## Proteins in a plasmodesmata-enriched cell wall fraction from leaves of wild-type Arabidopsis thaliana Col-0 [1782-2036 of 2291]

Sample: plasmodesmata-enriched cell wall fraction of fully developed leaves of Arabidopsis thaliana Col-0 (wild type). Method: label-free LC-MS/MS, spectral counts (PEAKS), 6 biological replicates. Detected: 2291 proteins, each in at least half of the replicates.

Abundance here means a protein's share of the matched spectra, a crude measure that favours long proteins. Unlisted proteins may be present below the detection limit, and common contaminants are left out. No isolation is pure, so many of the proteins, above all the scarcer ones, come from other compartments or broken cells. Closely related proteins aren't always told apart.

Gene name	Description	Abundance (ppm)	Detected in	Annotated in
At5g65250	unknown protein	84	5/6	
SMT2	24-methylenesterol C-methyltransferase 2	84	4/6	
CRSP	CO(2)-response secreted protease	84	4/6	secreted and cell wall
At3g09540	Pectin lyase-like superfamily protein	84	5/6	
At3g27180	S-adenosyl-L-methionine-dependent methyltransferases superfamily protein	84	5/6	
At1g54220	Dihydrolipoyllysine-residue acetyltransferase component 3 of pyruvate dehydrogenase complex, mitochondrial	84	5/6	mitochondrion
AT5G30495	Fcf2 pre-rRNA processing protein	84	4/6	
UPF1	Regulator of nonsense transcripts 1 homolog	83	4/6	cytoplasm and p-body
ALDH6B2	Methylmalonate-semialdehyde dehydrogenase [acylating], mitochondrial	83	4/6	mitochondrion
DCD	Bifunctional D-cysteine desulfhydrase/1-aminocyclopropane-1-carboxylate deaminase, mitochondrial	83	4/6	mitochondrion
SWI3B	SWI/SNF complex subunit SWI3B	83	3/6	nucleus
At5g59250	D-xylose-proton symporter-like 3, chloroplastic	83	5/6	plastid and chloroplast
PAP29	Probable inactive purple acid phosphatase 29	83	5/6	secreted
CYP73A5	Trans-cinnamate 4-monooxygenase	83	5/6	membrane
ZFN1	Zinc finger CCCH domain-containing protein 33	83	5/6	nucleus
At1g14345	NAD(P)-linked oxidoreductase superfamily protein	83	5/6	
GAMMACA3	Gamma carbonic anhydrase 3, mitochondrial	83	3/6	mitochondrion
At3g23300	Probable methyltransferase PMT1	83	4/6	Golgi
PAE12	Pectin acetylesterase 12	83	4/6	secreted and cell wall
At1g76020	Thioredoxin superfamily protein	83	4/6	
AP2M	AP-2 complex subunit mu	82	4/6	cell membrane and membrane
BSK1	Serine/threonine-protein kinase BSK1	82	4/6	cell membrane
DJ1B	Protein DJ-1 homolog B	82	4/6	plastid and chloroplast
OEP37	Outer envelope pore protein 37, chloroplastic	82	4/6	plastid and chloroplast
PAT1	Anthranilate phosphoribosyltransferase, chloroplastic	82	5/6	plastid and chloroplast
AT5G42070.1	unknown protein	82	5/6	
AT4G10000	Thioredoxin family protein	82	5/6	
DEGP1	Protease Do-like 1, chloroplastic	82	4/6	plastid and chloroplast
TATC	Sec-independent protein translocase protein TATC, chloroplastic	82	4/6	plastid and chloroplast
THIC	Phosphomethylpyrimidine synthase, chloroplastic	81	4/6	plastid and chloroplast
RH8	DEAD-box ATP-dependent RNA helicase 8	71	4/6	cytoplasm and p-body
AT2G04690	Pyridoxamine 5'-phosphate oxidase family protein	71	4/6	
PGDH3	D-3-phosphoglycerate dehydrogenase 3, chloroplastic	71	4/6	plastid and chloroplast
AT4G10970	unknown protein	71	4/6	
At3g26380	Melibiase family protein	71	4/6	
WDL5	Protein WVD2-like 5	71	4/6	cytoplasm and cytoskeleton
AHA11	ATPase 11, plasma membrane-type	71	4/6	membrane
FTSH12	ATP-dependent zinc metalloprotease FTSH 12, chloroplastic	71	3/6	plastid and chloroplast
TSN2	Ribonuclease TUDOR 2	71	4/6	cytoplasm and perinuclear region
At2g34160	Uncharacterized protein At2g34160	70	6/6	
SEC3A	Exocyst complex component SEC3A	70	6/6	cytoplasm and cytosol
TIM23-2	Mitochondrial import inner membrane translocase subunit TIM23-2	70	6/6	mitochondrion
PVA12	Vesicle-associated protein 1-2	70	5/6	endoplasmic reticulum
CYP19-1	Peptidyl-prolyl cis-trans isomerase CYP19-1	70	6/6	cytoplasm
ACT12/ACT4	Actin-12	70	6/6	cytoplasm and cytoskeleton
AT3G11780	MD-2-related lipid recognition domain-containing protein / ML domain-containing protein	70	6/6	
AT1G52730	Transducin/WD40 repeat-like superfamily protein	70	6/6	
WHY2	Single-stranded DNA-binding protein WHY2, mitochondrial	70	6/6	mitochondrion
At5g14460	Pseudouridine synthase family protein	70	6/6	
DIT1	Dicarboxylate transporter 1, chloroplastic	70	6/6	plastid and chloroplast
At1g09310	Protein of unknown function, DUF538	70	6/6	
ABCI6	ABC transporter I family member 6, chloroplastic	70	5/6	plastid and chloroplast
At4g31360	selenium binding	70	5/6	
AT3G04890	AT3G04890 protein	70	4/6	
RBCX2	Chaperonin-like RbcX protein 2, chloroplastic	70	4/6	plastid and chloroplast
PIE1	Protein PHOTOPERIOD-INDEPENDENT EARLY FLOWERING 1	70	3/6	nucleus
ENODL14	Early nodulin-like protein 14	70	5/6	cell membrane
TIP2-2	Probable aquaporin TIP2-2	70	6/6	vacuole
AMY2	Probable alpha-amylase 2	70	5/6	cytoplasm and cytosol
VAMP722	Vesicle-associated membrane protein 722	70	5/6	cell membrane and early endosome membrane
At4g00165	Putative lipid-binding protein At4g00165	70	6/6	secreted
RPL7AB	Large ribosomal subunit protein eL8y	70	6/6	
At4g02370	Protein of unknown function, DUF538	70	6/6	
AT1G55450	S-adenosyl-L-methionine-dependent methyltransferases superfamily protein	70	6/6	
CYS1	Cysteine proteinase inhibitor 1	70	5/6	
AO1	Primary amine oxidase 1	70	5/6	secreted
EMB1144	Chorismate synthase, chloroplastic	70	5/6	plastid and chloroplast
PRF2	Profilin-2	70	6/6	cytoplasm and cytoskeleton
AHA2	ATPase 2, plasma membrane-type	70	6/6	cell membrane
UCRQ-1/UCRQ-2	Cytochrome b-c1 complex subunit 8-1, mitochondrial	70	6/6	mitochondrion
PDS5D	Sister chromatid cohesion protein PDS5 homolog D	70	4/6	nucleus
At4g02400	U3 ribonucleoprotein (Utp) family protein	70	4/6	
ALB3	Inner membrane protein ALBINO3, chloroplastic	69	5/6	plastid and chloroplast
At5g38940	Germin-like protein subfamily 1 member 11	69	5/6	secreted and extracellular space
AT3G24080	KRR1 family protein	69	5/6	
MBP1	Myrosinase-binding protein 1	69	5/6	
FAX1	Protein FATTY ACID EXPORT 1, chloroplastic	69	5/6	plastid and chloroplast
TIF3K1	Eukaryotic translation initiation factor 3 subunit K	69	5/6	cytoplasm
AT4G39040.1	RNA-binding CRS1 / YhbY (CRM) domain protein	69	5/6	
GC1	Epimerase family protein SDR39U1 homolog, chloroplastic	69	4/6	plastid and chloroplast
GEBPL	GLABROUS1 enhancer-binding protein-like	69	4/6	nucleus
At2g44760	Domain of unknown function (DUF3598)	69	4/6	
AP1M2	AP-1 complex subunit mu-2	69	5/6	Golgi and early endosome membrane
SCPL45	Serine carboxypeptidase-like 45	69	5/6	secreted
BRIX1-2	Ribosome biogenesis protein BRX1 homolog 2	69	4/6	nucleus and nucleolus
TIP2-1	Aquaporin TIP2-1	69	6/6	vacuole
HSP70-2	Heat shock 70 kDa protein 2	69	5/6	cytoplasm and cytosol
At4g26910	Dihydrolipoyllysine-residue succinyltransferase component of 2-oxoglutarate dehydrogenase complex 2, mitochondrial	69	5/6	mitochondrion
RABB1B	Ras-related protein RABB1b	69	5/6	cell membrane
RPS11B	Small ribosomal subunit protein uS17y	69	6/6	cytoplasm
At4g29120	Probable 3-hydroxyisobutyrate dehydrogenase-like 1, mitochondrial	69	3/6	mitochondrion
At1g19880	Regulator of chromosome condensation (RCC1) family protein	69	4/6	
At3g55430	O-Glycosyl hydrolases family 17 protein	69	4/6	
ACO2	Aconitate hydratase 2, mitochondrial	69	4/6	mitochondrion
PDIL2-3	Protein disulfide-isomerase 2-3	68	4/6	endoplasmic reticulum
IPMS1	2-isopropylmalate synthase 1, chloroplastic	68	4/6	plastid and chloroplast
SSL11	Protein STRICTOSIDINE SYNTHASE-LIKE 11	68	4/6	vacuole
THAL	Protein THALLO	68	3/6	nucleus and nucleolus
RPS12C	Small ribosomal subunit protein eS12y	68	5/6	
PPD5	PsbP domain-containing protein 5, chloroplastic	68	5/6	plastid and chloroplast
TIC56	Protein TIC 56, chloroplastic	68	4/6	plastid and chloroplast
CYP26-2	Peptidyl-prolyl cis-trans isomerase CYP26-2, chloroplastic	68	4/6	plastid and chloroplast
At1g65900	unknown protein	68	6/6	
AT5G20140	SOUL heme-binding family protein	68	5/6	
TAF7	Transcription initiation factor TFIID subunit 7	68	5/6	nucleus
LAP2	Leucine aminopeptidase 2, chloroplastic	68	6/6	plastid and chloroplast
At1g22410	Class-II DAHP synthetase family protein	68	5/6	
RABA4A	Ras-related protein RABA4a	68	6/6	cell membrane
At2g44730	Alcohol dehydrogenase transcription factor Myb/SANT-like family protein	68	5/6	
ERD10	Dehydrin ERD10	68	5/6	
HSP70-5	Heat shock 70 kDa protein 5	68	6/6	cytoplasm
At5g57330	Galactose mutarotase-like superfamily protein	68	6/6	
WLIM1	LIM domain-containing protein WLIM1	68	6/6	cytoplasm and cytoskeleton
MT-CYB	Cytochrome b	68	6/6	mitochondrion
PMI1	Protein PLASTID MOVEMENT IMPAIRED 1	68	5/6	cytoplasm
GATC	Glutamyl-tRNA(Gln) amidotransferase subunit C, chloroplastic/mitochondrial	68	6/6	mitochondrion and plastid
ASP1	Aspartate aminotransferase, mitochondrial	68	5/6	mitochondrion
UXS5	UDP-glucuronic acid decarboxylase 5	68	4/6	cytoplasm
BPA1	Binding partner of ACD11 1	68	5/6	cytoplasm and membrane
At5g58090	Glucan endo-1,3-beta-glucosidase 6	68	5/6	cell membrane
At1g13470	Protein of unknown function (DUF1262)	68	5/6	
At5g40450	unknown protein	68	5/6	
ABCI7	Protein ABCI7, chloroplastic	68	5/6	plastid and chloroplast
RH40	DEAD-box ATP-dependent RNA helicase 40	68	5/6	nucleus
PPOX1	Protoporphyrinogen oxidase 1, chloroplastic	68	5/6	plastid and chloroplast
SFR2	Galactolipid galactosyltransferase SFR2, chloroplastic	68	5/6	plastid and chloroplast
PTC52	Protochlorophyllide-dependent translocon component 52, chloroplastic	68	4/6	plastid and chloroplast
ChiC	Class V chitinase	68	5/6	
AT1G70200.1	RNA-binding (RRM/RBD/RNP motifs) family protein	68	5/6	
At5g25940	early nodulin-related	68	5/6	
RPN2A	26S proteasome non-ATPase regulatory subunit 1 homolog A	68	5/6	
RGP2	UDP-arabinopyranose mutase 2	68	5/6	cytoplasm and cytosol
NRPB4	DNA-directed RNA polymerase II subunit 4	68	5/6	nucleus
SWI3A	SWI/SNF complex subunit SWI3A	68	5/6	nucleus
SEC23F	Protein transport protein SEC23 F	68	4/6	cytoplasmic vesicle and copii-coated vesicle membrane
RH16	DEAD-box ATP-dependent RNA helicase 16	68	4/6	
NIA2	Nitrate reductase [NADH] 2	68	4/6	
PME8	Probable pectinesterase 8	67	4/6	secreted and cell wall
VDE1	Violaxanthin de-epoxidase, chloroplastic	67	4/6	plastid and chloroplast
SH3P2	SH3 domain-containing protein 2	67	4/6	cytoplasm and cytoplasmic vesicle
CRWN1	Protein CROWDED NUCLEI 1	67	4/6	nucleus and nucleoplasm
PLGG1	Plastidal glycolate/glycerate translocator 1, chloroplastic	67	4/6	plastid and chloroplast
At4g24330	Protein of unknown function (DUF1682)	67	3/6	
PNM1	Small ribosomal subunit protein mL104 (rPPR9)	67	5/6	mitochondrion and nucleus
MSBP2	Membrane steroid-binding protein 2	67	5/6	cell membrane
At2g34570	PIN domain-like family protein	67	5/6	
PTEN2A	Phosphatidylinositol 3,4,5-trisphosphate 3-phosphatase and protein-tyrosine-phosphatase PTEN2A	67	5/6	
VPS32.2	Vacuolar protein sorting-associated protein 32 homolog 2	67	4/6	endosome
EXL5	Protein EXORDIUM-like 5	67	4/6	secreted and extracellular space
GLX1	Lactoylglutathione lyase GLX1	67	4/6	
AT2G18740.2	Small nuclear ribonucleoprotein family protein	67	4/6	
At1g16700	NADH dehydrogenase [ubiquinone] iron-sulfur protein 8-B, mitochondrial	67	4/6	mitochondrion
RLT1	Homeobox-DDT domain protein RLT1	67	4/6	nucleus
SIR	Assimilatory sulfite reductase (ferredoxin), chloroplastic	67	4/6	plastid and chloroplast
MSI1	Histone-binding protein MSI1	67	3/6	nucleus
RSA1	Protein SHORT ROOT IN SALT MEDIUM 1	67	3/6	nucleus
MED14	Mediator of RNA polymerase II transcription subunit 14	67	4/6	nucleus
AT5G54750	Transport protein particle (TRAPP) component	66	4/6	
RLM3	Disease resistance protein RLM3	66	4/6	
At3g23900	RNA recognition motif (RRM)-containing protein	66	4/6	
LSMT-L	[Fructose-bisphosphate aldolase]-lysine N-methyltransferase, chloroplastic	66	4/6	plastid and chloroplast
BIG	Auxin transport protein BIG	66	4/6	membrane
GSTF6	Glutathione S-transferase F6	66	4/6	cytoplasm and cytosol
AT1G49670.1	ARP protein (REF)	66	5/6	
SUC2	Sucrose transport protein SUC2	66	5/6	cell membrane
CYS6	Cysteine proteinase inhibitor 6	66	5/6	secreted
TIF4A-2	Eukaryotic initiation factor 4A-2	66	5/6	cytoplasm
At1g55360	Protein of Unknown Function (DUF239)	66	5/6	
AT1G04530.1	Tetratricopeptide repeat (TPR)-like superfamily protein	66	5/6	
RABE1A	Ras-related protein RABE1a	66	5/6	Golgi and cell membrane
PKP1	Plastidial pyruvate kinase 1, chloroplastic	66	4/6	plastid and chloroplast
RNP1	Heterogeneous nuclear ribonucleoprotein 1	66	4/6	nucleus and cytoplasm
PYRE-F	Uridine 5'-monophosphate synthase	66	4/6	
HOL1	Thiocyanate methyltransferase 1	66	4/6	
AT2G34420.1	photosystem II light harvesting complex gene B1B2	66	3/6	
CYP18-2	Peptidyl-prolyl cis-trans isomerase CYP18-2	66	4/6	cytoplasm
AT3G56990.1	embryo sac development arrest 7	66	4/6	
AKR2B	Ankyrin repeat domain-containing protein 2B	66	4/6	cytoplasm and nucleus
SYNC1	Asparagine--tRNA ligase, cytoplasmic 1	66	3/6	cytoplasm and cytosol
AT1G73650	Protein of unknown function (DUF1295)	65	4/6	
TET8	Tetraspanin-8	65	4/6	membrane
GLN1-1	Glutamine synthetase cytosolic isozyme 1-1	65	4/6	cytoplasm
PLDGAMMA1	Phospholipase D gamma 1	65	4/6	cytoplasm and membrane
PHOS34	Universal stress protein PHOS34	65	4/6	plastid and chloroplast
FHA2	FHA domain-containing protein FHA2	65	3/6	nucleus
HDT4	Histone deacetylase HDT4	65	3/6	nucleus and nucleolus
AT5G11200	DEAD/DEAH box RNA helicase family protein	64	3/6	
PAL3	Phenylalanine ammonia-lyase 3	55	3/6	cytoplasm
At5g24710	Transducin/WD40 repeat-like superfamily protein	54	3/6	
VLN2	Villin-2	54	3/6	cytoplasm and cytoskeleton
RH27	DEAD-box ATP-dependent RNA helicase 27	53	4/6	
THRRS	Threonine--tRNA ligase, mitochondrial 1	53	4/6	mitochondrion and cytoplasm
At1g72340	NagB/RpiA/CoA transferase-like superfamily protein	53	4/6	
At5g56260	Putative 4-hydroxy-4-methyl-2-oxoglutarate aldolase 3	53	4/6	
CLPR1	ATP-dependent Clp protease proteolytic subunit-related protein 1, chloroplastic	53	4/6	plastid and chloroplast
PXG4	Probable peroxygenase 4	53	4/6	lipid droplet
NAP1;3	Nucleosome assembly protein 1;3	53	3/6	nucleus and cytoplasm
SAHH2	Adenosylhomocysteinase 2	53	4/6	
At1g75680	Endoglucanase 10	53	4/6	secreted
At1g27752	Ubiquitin system component Cue protein	53	4/6	
At3g06610	DNA-binding enhancer protein-related	53	4/6	
IDH6	Isocitrate dehydrogenase [NAD] catalytic subunit 6, mitochondrial	53	3/6	mitochondrion
SCPL26	Serine carboxypeptidase-like 26	53	4/6	secreted
SG1	protein SLOW GREEN 1, chloroplastic	53	4/6	plastid and chloroplast
At5g23890	LOCATED IN: mitochondrion, chloroplast thylakoid membrane, chloroplast, plastid, chloroplast envelope	53	4/6	
At4g10320	Isoleucine--tRNA ligase, cytoplasmic	53	4/6	cytoplasm and cytosol
SUFE1	SufE-like protein 1, chloroplastic/mitochondrial	53	4/6	plastid and chloroplast
TUBA1	Tubulin alpha-1 chain	52	3/6	cytoplasm and cytoskeleton
COR15B	Protein COLD-REGULATED 15B, chloroplastic	52	4/6	plastid and chloroplast
HSK	Homoserine kinase	52	4/6	plastid and chloroplast
APS2	ATP sulfurylase 2	52	3/6	plastid and chloroplast
At3g29075	glycine-rich protein	52	3/6	
At2g43235	unknown protein	52	3/6	
AT3G62840.1	Small nuclear ribonucleoprotein family protein	52	4/6	
OTU5	OVARIAN TUMOR DOMAIN-containing deubiquitinating enzyme 5	52	3/6	
PDLP2	Plasmodesmata-located protein 2	52	3/6	cell membrane and cell junction
AT3G50590.1	Transducin/WD40 repeat-like superfamily protein	52	4/6	
P4H2	Prolyl 4-hydroxylase 2	52	4/6	endoplasmic reticulum and Golgi
atpH	ATP synthase subunit c, chloroplastic	52	4/6	plastid and chloroplast
EIF2A	Eukaryotic translation initiation factor 2 subunit alpha	52	4/6	cytoplasm and cytosol
KAB1	Probable voltage-gated potassium channel subunit beta	52	4/6	
PDIL1-4	Protein disulfide isomerase-like 1-4	52	4/6	endoplasmic reticulum and Golgi
At5g52540	Protein of unknown function (DUF819)	52	4/6	
IQD29	Protein IQ-DOMAIN 29	52	3/6	nucleus and cytoplasm
At4g17830	Acetylornithine deacetylase	52	3/6	
BASS2	Sodium/pyruvate cotransporter BASS2, chloroplastic	51	4/6	membrane and plastid
G6PD2	Glucose-6-phosphate 1-dehydrogenase 2, chloroplastic	51	4/6	plastid and chloroplast
OTC	Ornithine transcarbamylase, chloroplastic	51	4/6	plastid and chloroplast
ARAC4/ARAC5	Rac-like GTP-binding protein ARAC4	51	4/6	cytoplasm and cell membrane
At1g72550	Phenylalanine--tRNA ligase beta subunit, cytoplasmic	51	4/6	cytoplasm and cytosol
At2g37920	copper ion transmembrane transporters	51	4/6	
AHL13	AT-hook motif nuclear-localized protein 13	51	4/6	nucleus
NRPB10	DNA-directed RNA polymerases II, IV and V subunit 10	51	4/6	nucleus
RHON1	Rho-N domain-containing protein 1, chloroplastic	51	4/6	plastid and chloroplast
ERD7	Protein EARLY-RESPONSIVE TO DEHYDRATION 7, chloroplastic	51	4/6	plastid and chloroplast
ABCG11	ABC transporter G family member 11	51	4/6	cell membrane
At5g36230	ARM repeat superfamily protein	51	4/6	
AXS2	UDP-D-apiose/UDP-D-xylose synthase 2	51	4/6	cytoplasm
At5g53850	Probable bifunctional methylthioribulose-1-phosphate dehydratase/enolase-phosphatase E1	51	4/6	
BXL2	Probable beta-D-xylosidase 2	51	4/6	secreted and extracellular space
At3g22520	unknown protein	51	4/6	
AT5G18590	Galactose oxidase/kelch repeat superfamily protein	51	3/6	
PDLP7	Plasmodesmata-located protein 7	51	3/6	cell membrane and cell junction
TOP1B	DNA topoisomerase 1 beta	51	3/6	nucleus
At5g56590	Glucan endo-1,3-beta-glucosidase 13	51	4/6	secreted and cell wall
ERD15	Protein EARLY RESPONSIVE TO DEHYDRATION 15	51	4/6	cytoplasm
SBE2.1	1,4-alpha-glucan-branching enzyme 2-1, chloroplastic/amyloplastic	51	4/6	plastid and chloroplast
AT4G22690	cytochrome P450, family 706, subfamily A, polypeptide 1	51	4/6	
RPT6A/RPT6B	26S proteasome regulatory subunit 8 homolog A	51	4/6	cytoplasm and nucleus
ELF5A-2	Eukaryotic translation initiation factor 5A-2	51	4/6	cytoplasm and nucleus
CRT3	Calreticulin-3	51	4/6	endoplasmic reticulum
BRM	ATP-dependent helicase BRM	51	4/6	nucleus
RPL34C	Large ribosomal subunit protein eL34x	51	4/6	
TL20.3	Thylakoid lumenal protein TL20.3, chloroplastic	51	4/6	plastid and chloroplast
CLPC2	Chaperone protein ClpC2, chloroplastic	51	4/6	plastid and chloroplast